== atpH (ATP synthase subunit delta) in Enterococcus faecalis ==

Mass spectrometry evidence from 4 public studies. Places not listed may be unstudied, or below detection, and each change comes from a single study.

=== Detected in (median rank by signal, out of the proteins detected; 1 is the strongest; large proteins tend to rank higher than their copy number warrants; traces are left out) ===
* cultured cells  #540 of 1700 (3 studies, 250 to 740)
* biofilm (Proteus mirabilis with Enterococcus faecalis)  #1500 of 5000 (1 study)
* biofilm (Proteus mirabilis with Escherichia coli with Enterococcus faecalis)  #2000 of 5700 (1 study)